**Fecal lipids of specific-pathogen-free compared with germ-free C57BL/6 mice (C8 positive-mode LC-MS)**

Fecal pellets from adult C57BL/6 mice with a complex specific-pathogen-free microbiota were compared with pellets from germ-free mice. Each group includes a female and a male cage. Lipids were measured by untargeted C8 reversed-phase LC-MS in positive ion mode. Gut bacteria both contribute lipids of their own and degrade dietary and host lipids.

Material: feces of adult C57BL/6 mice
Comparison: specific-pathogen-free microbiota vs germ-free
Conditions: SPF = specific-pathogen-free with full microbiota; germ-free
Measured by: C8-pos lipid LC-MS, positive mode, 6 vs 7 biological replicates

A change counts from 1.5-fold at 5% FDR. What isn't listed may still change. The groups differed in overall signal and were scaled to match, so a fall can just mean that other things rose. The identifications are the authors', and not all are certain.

Of 335 compounds compared, 38 were higher and 30 lower in “SPF” than in “germ-free”.

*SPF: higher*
PC P-34:0 or PC O-34:1  13x, 6/6 agree, q=9e-05
PC P-31:0  11x, 6/6 agree, q=0.0003
DG 31:0  10x, 6/6 agree, q=1e-06
PE 32:0  8.9x, 6/6 agree, q=1e-06
HexCer 36:1;O2  7.6x, 6/6 agree, q=0.007
Cer 42:2;O2  5.8x, 6/6 agree, q=5e-05
Cer 40:1;O2  5.8x, 6/6 agree, q=0.0002
DG 33:1  5.4x, 6/6 agree, q=0.0003
DG 30:2  5.1x, 5/6 agree, q=0.03
Oleoyl ethanolamide  4.6x, 6/6 agree, q=0.0004
Cholestenone  4.6x, 6/6 agree, q=9e-05
Cer 41:1;O2  3.5x, 6/6 agree, q=0.0003
Cer 38:1;O2  3.4x, 6/6 agree, q=0.0008
HexCer 38:1;O2  3.3x, 6/6 agree, q=0.02
Coenzyme Q9  3.2x, 6/6 agree, q=5e-05
PC O-32:1  3.1x, 6/6 agree, q=0.003
PC P-38:4  3.1x, 6/6 agree, q=0.02
PC 34:4  3x, 6/6 agree, q=9e-05
DG 30:0  3x, 6/6 agree, q=0.002
alpha-Tocopherol  3x, 6/6 agree, q=5e-05
Lanosterol  2.8x, 6/6 agree, q=0.001
CE 22:5  2.8x, 6/6 agree, q=0.03
Cer 42:1;O2  2.7x, 6/6 agree, q=0.002
PE 34:3  2.7x, 6/6 agree, q=0.001
Cer 42:0;O2  2.7x, 6/6 agree, q=0.001
MG 15:0  2.6x, 6/6 agree, q=0.02
Cer 38:0;O2  2.6x, 6/6 agree, q=0.0008
Cer 36:1;O2  2.6x, 6/6 agree, q=0.002
PE P-32:0  2.6x, 6/6 agree, q=0.04
PE 32:1  2.6x, 6/6 agree, q=0.002
Coenzyme Q10  2.6x, 6/6 agree, q=0.0001
Cer 43:2;O2  2.6x, 6/6 agree, q=0.01
SM 33:1;O2  2.5x, 6/6 agree, q=0.002
Cer 40:0;O2  2.4x, 6/6 agree, q=0.007
Linoleoyl ethanolamide  2.4x, 6/6 agree, q=0.01
CE 16:0  2.4x, 6/6 agree, q=0.03
Cer 44:1;O2  2.3x, 6/6 agree, q=0.004
CE 19:0  2.3x, 6/6 agree, q=0.005

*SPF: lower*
PE 38:4  5.1x, 6/6 agree, q=0.0004
TG 44:2  4.5x, 6/6 agree, q=0.003
MG 16:1  4.3x, 6/6 agree, q=0.005
TG 51:1  4.2x, 6/6 agree, q=0.02
LPE P-18:0  4x, 6/6 agree, q=0.005
SM 36:0;O2  3.5x, 6/6 agree, q=0.01
PC O-36:0  3x, 6/6 agree, q=0.02
LPC P-16:0  3x, 6/6 agree, q=0.002
LPC 14:0  3x, 5/6 agree, q=0.02
HexCer 44:3;O2  2.9x, 6/6 agree, q=0.01
PE 36:2  2.8x, 6/6 agree, q=0.0002
TG 52:1  2.8x, 6/6 agree, q=0.02
TG 44:1  2.8x, 6/6 agree, q=0.001
TG 42:1  2.5x, 6/6 agree, q=0.002
PC P-34:2 or PC O-34:3  2.5x, 6/6 agree, q=0.03
TG 42:0  2.4x, 6/6 agree, q=0.0006
LPE 18:0  2.3x, 6/6 agree, q=0.002
LPC 16:0  2.3x, 5/6 agree, q=0.04
TG 50:5  2.3x, 6/6 agree, q=0.04
TG 54:1  2.2x, 6/6 agree, q=0.02
Sitosterol  2.2x, 6/6 agree, q=0.01
PC 38:4  2.2x, 6/6 agree, q=0.03
PC 34:0  2.1x, 6/6 agree, q=0.004
LPC 18:0  2.1x, 6/6 agree, q=0.005
PE 36:1  1.9x, 6/6 agree, q=0.02
PC 37:2  1.9x, 6/6 agree, q=0.04
PC 32:0  1.9x, 6/6 agree, q=0.004
PE 38:3  1.8x, 6/6 agree, q=0.03
PC 36:2  1.7x, 6/6 agree, q=0.01
PE 36:3  1.6x, 6/6 agree, q=0.04

Ceramides and some hexosylceramides rise, as do some ether-linked phospholipids and odd-chain species such as DG 31:0 and PC P-31:0. These fit known products of gut anaerobes, including sphingolipid-producing Bacteroidetes and plasmalogen-producing Clostridia. Cholestenone, an intermediate in bacterial cholesterol reduction, also rises, while triacylglycerols, lysophospholipids and sitosterol fall; overall lipid signal was lower in SPF feces, so these are relative shifts.